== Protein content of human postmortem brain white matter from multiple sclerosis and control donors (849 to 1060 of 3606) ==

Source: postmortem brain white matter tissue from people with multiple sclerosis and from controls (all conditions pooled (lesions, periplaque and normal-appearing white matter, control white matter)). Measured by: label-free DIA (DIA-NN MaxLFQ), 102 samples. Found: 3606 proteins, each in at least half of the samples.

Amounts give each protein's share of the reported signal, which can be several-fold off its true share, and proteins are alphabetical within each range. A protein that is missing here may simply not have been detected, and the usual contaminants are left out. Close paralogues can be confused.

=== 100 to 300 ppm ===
symbol	name
ACOT13	Acyl-coenzyme A thioesterase 13
ACTN1	Alpha-actinin-1
ADAP1	Arf-GAP with dual PH domain-containing protein 1
AHNAK2	Protein AHNAK2
AIP	AH receptor-interacting protein
AP2A2	AP-2 complex subunit alpha-2
AP3B2	AP-3 complex subunit beta-2
AP3M2	AP-3 complex subunit mu-2
APEH	Acylamino-acid-releasing enzyme
APMAP	Adipocyte plasma membrane-associated protein
APOE	Apolipoprotein E
ARPP19	cAMP-regulated phosphoprotein 19
ARVCF	Splicing regulator ARVCF
ATL1	Atlastin-1
ATP5MK	ATP synthase F(0) complex subunit k, mitochondrial
ATP6V0D1	V-type proton ATPase subunit d 1
BCAP31	B-cell receptor-associated protein 31
C11orf54	Ester hydrolase C11orf54
C1orf198	Uncharacterized protein C1orf198
C3	Complement C3
CARD6	Caspase recruitment domain-containing protein 6
CISD1	CDGSH iron-sulfur domain-containing protein 1
CNTN2	Contactin-2
COX6B1	Cytochrome c oxidase subunit 6B1
CPNE3	Copine-3
DDX1	ATP-dependent RNA helicase DDX1
DERA	Deoxyribose-phosphate aldolase
ECHDC1	Ethylmalonyl-CoA decarboxylase
EEF1B2	Elongation factor 1-beta
FBLN1	Fibulin-1
FGG	Fibrinogen gamma chain
FH	Fumarate hydratase, mitochondrial
G6PD	Glucose-6-phosphate 1-dehydrogenase
GLRX	Glutaredoxin-1
GNAZ	Guanine nucleotide-binding protein G(z) subunit alpha
GRIPAP1	GRIP1-associated protein 1
GSTT2B	Glutathione S-transferase theta-2B
HIBADH	3-hydroxyisobutyrate dehydrogenase, mitochondrial
HNRNPH1	Heterogeneous nuclear ribonucleoprotein H
HSDL2	Hydroxysteroid dehydrogenase-like protein 2
IPO5	Importin-5
ISOC1	Isochorismatase domain-containing protein 1
KHSRP	Far upstream element-binding protein 2
KYAT3	Kynurenine--oxoglutarate transaminase 3
MAT2B	Methionine adenosyltransferase 2 subunit beta
MYH10	Myosin-10
NDUFC2	NADH dehydrogenase [ubiquinone] 1 subunit C2
NNT	NAD(P) transhydrogenase, mitochondrial
NPC2	NPC intracellular cholesterol transporter 2
NQO1	NAD(P)H dehydrogenase [quinone] 1
OGDH	2-oxoglutarate dehydrogenase complex component E1
PAK1	Serine/threonine-protein kinase PAK 1
PEPD	Xaa-Pro dipeptidase
PIP5K1C	Phosphatidylinositol 4-phosphate 5-kinase type-1 gamma
POTEF	POTE ankyrin domain family member F
PPAT	Amidophosphoribosyltransferase
PPT1	Palmitoyl-protein thioesterase 1
PRKCG	Protein kinase C gamma type
PRXL2A	Peroxiredoxin-like 2A
PSMA5	Proteasome subunit alpha type-5
PSMB2	Proteasome subunit beta type-2
PTK2B	Protein-tyrosine kinase 2-beta
PTPRD	Receptor-type tyrosine-protein phosphatase delta
QNG1	Queuosine 5'-phosphate N-glycosylase/hydrolase
RAB3A	Ras-related protein Rab-3A
RAP1GDS1	Rap1 GTPase-GDP dissociation stimulator 1
RGN	Regucalcin
RNPEP	Aminopeptidase B
RPL24	Large ribosomal subunit protein eL24
RPL7A	Large ribosomal subunit protein eL8
RPS20	Small ribosomal subunit protein uS10
RPS25	Small ribosomal subunit protein eS25
S100A10	Protein S100-A10
SGPL1	Sphingosine-1-phosphate lyase 1
SH3BGRL	Adapter SH3BGRL
SH3BGRL2	SH3 domain-binding glutamic acid-rich-like protein 2
SLC25A12	Electrogenic aspartate/glutamate antiporter SLC25A12, mitochondrial
SND1	Staphylococcal nuclease domain-containing protein 1
SNX3	Sorting nexin-3
SQOR	Sulfide:quinone oxidoreductase, mitochondrial
STOM	Stomatin
STX7	Syntaxin-7
SUGT1	Protein SGT1 homolog
SYNJ1	Synaptojanin-1
TFG	Protein TFG
TLN2	Talin-2
TPD52L2	Tumor protein D54
VCL	Vinculin
VPS26A	Vacuolar protein sorting-associated protein 26A
VPS35	Vacuolar protein sorting-associated protein 35
YES1	Tyrosine-protein kinase Yes

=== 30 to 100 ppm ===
gene_name	description
ABHD14B	Putative protein-lysine deacylase ABHD14B
ACADVL	Very long-chain specific acyl-CoA dehydrogenase, mitochondrial
ACAT2	Acetyl-CoA acetyltransferase, cytosolic
ACO1	Cytoplasmic aconitate hydratase
ADD2	Beta-adducin
AFG3L2	Mitochondrial inner membrane m-AAA protease component AFG3L2
AHSG	Alpha-2-HS-glycoprotein
APOA1	Apolipoprotein A-I
ARHGEF7	Rho guanine nucleotide exchange factor 7
ARRB1	Beta-arrestin-1
ASRGL1	Isoaspartyl peptidase/L-asparaginase
ASS1	Argininosuccinate synthase
ATP2B1	Plasma membrane calcium-transporting ATPase 1
ATP6V1G1	V-type proton ATPase subunit G 1
CALU	Calumenin
CAMK2B	Calcium/calmodulin-dependent protein kinase type II subunit beta
CAMK2D	Calcium/calmodulin-dependent protein kinase type II subunit delta
CDK18	Cyclin-dependent kinase 18
CMTM5	CKLF-like MARVEL transmembrane domain-containing protein 5
COPB1	Coatomer subunit beta
COPS8	COP9 signalosome complex subunit 8
CORO2B	Coronin-2B
CPQ	Carboxypeptidase Q
CPS1	Carbamoyl-phosphate synthase [ammonia], mitochondrial
CRK	Adapter molecule crk
CYFIP2	Cytoplasmic FMR1-interacting protein 2
DAAM2	Disheveled-associated activator of morphogenesis 2
DDB1	DNA damage-binding protein 1
DDX6	Probable ATP-dependent RNA helicase DDX6
DLG1	Disks large homolog 1
DNAJA1	DnaJ homolog subfamily A member 1
ECH1	Delta(3,5)-Delta(2,4)-dienoyl-CoA isomerase, mitochondrial
EEF1D	Elongation factor 1-delta
EFHD2	EF-hand domain-containing protein D2
EIF5	Eukaryotic translation initiation factor 5
ELOC	Elongin-C
ESYT2	Extended synaptotagmin-2
FAHD2A	Oxaloacetate tautomerase FAHD2A, mitochondrial
FERMT2	Fermitin family homolog 2
FLNB	Filamin-B
FN3KRP	Ketosamine-3-kinase
GABARAPL2	Gamma-aminobutyric acid receptor-associated protein-like 2
GALK1	Galactokinase
GATM	Glycine amidinotransferase, mitochondrial
GLTP	Glycolipid transfer protein
GNG2	Guanine nucleotide-binding protein G(I)/G(S)/G(O) subunit gamma-2
GPD1L	Glycerol-3-phosphate dehydrogenase 1-like protein
GRB2	Growth factor receptor-bound protein 2
HINT3	Adenosine 5'-monophosphoramidase HINT3
HPX	Hemopexin
HRAS	GTPase HRas
HSD17B4	Peroxisomal multifunctional enzyme type 2
HSPG2	Basement membrane-specific heparan sulfate proteoglycan core protein
ISOC2	Isochorismatase domain-containing protein 2
ITPK1	Inositol-tetrakisphosphate 1-kinase
LCP1	Plastin-2
LIN7C	Protein lin-7 homolog C
LMNB2	Lamin-B2
MAPK10	Mitogen-activated protein kinase 10
MPP2	MAGUK p55 subfamily member 2
MT3	Metallothionein-3
MTMR2	Phosphatidylinositol-3,5-bisphosphate 3-phosphatase MTMR2
MVD	Diphosphomevalonate decarboxylase
MYLK	Myosin light chain kinase, smooth muscle
MYO1D	Unconventional myosin-Id
NAP1L1	Nucleosome assembly protein 1-like 1
NAXD	ATP-dependent (S)-NAD(P)H-hydrate dehydratase
NDUFA4	Cytochrome c oxidase subunit NDUFA4
NIF3L1	NIF3-like protein 1
NIPSNAP3A	Protein NipSnap homolog 3A
NIT1	Deaminated glutathione amidase
NONO	Non-POU domain-containing octamer-binding protein
NTRK2	BDNF/NT-3 growth factors receptor
OXR1	Oxidation resistance protein 1
PARP1	Poly [ADP-ribose] polymerase 1
PDCD5	Programmed cell death protein 5
PDCD6	Programmed cell death protein 6
PITPNA	Phosphatidylinositol transfer protein alpha isoform
PLCB1	1-phosphatidylinositol 4,5-bisphosphate phosphodiesterase beta-1
PPP1R7	Protein phosphatase 1 regulatory subunit 7
PREP	Prolyl endopeptidase
PRNP	Major prion protein
PRPH	Peripherin
PSMA4	Proteasome subunit alpha type-4
PTPA	Serine/threonine-protein phosphatase 2A activator
RAB1B	Ras-related protein Rab-1B
RBP1	Retinol-binding protein 1
RO60	RNA-binding protein RO60
RPE	Ribulose-phosphate 3-epimerase
RPL11	Large ribosomal subunit protein uL5
RPL12	Large ribosomal subunit protein uL11
RPL35A	Large ribosomal subunit protein eL33
RPL8	Large ribosomal subunit protein uL2
RPLP0	Large ribosomal subunit protein uL10
RPN1	Dolichyl-diphosphooligosaccharide--protein glycosyltransferase subunit 1
RPS18	Small ribosomal subunit protein uS13
RPS6	Small ribosomal subunit protein eS6
RRAGA	Ras-related GTP-binding protein A
RRAS	Ras-related protein R-Ras
SEPTIN10	Septin-10
SFXN5	Sideroflexin-5
SHTN1	Shootin-1
SLC25A22	Mitochondrial glutamate carrier 1
SNU13	NHP2-like protein 1
SORD	Sorbitol dehydrogenase
SRCIN1	SRC kinase signaling inhibitor 1
SRP9	Signal recognition particle 9 kDa protein
SRSF4	Serine/arginine-rich splicing factor 4
SSBP1	Single-stranded DNA-binding protein, mitochondrial
SUB1	Activated RNA polymerase II transcriptional coactivator p15
SYN2	Synapsin-2
TOLLIP	Toll-interacting protein
TOMM70	Mitochondrial import receptor subunit TOM70
TSN	Translin
TST	Thiosulfate sulfurtransferase
TTYH1	Protein tweety homolog 1
UBE4A	Ubiquitin conjugation factor E4 A
UQCRB	Cytochrome b-c1 complex subunit 7
VAPB	Vesicle-associated membrane protein-associated protein B/C
VBP1	Prefoldin subunit 3
XRCC5	X-ray repair cross-complementing protein 5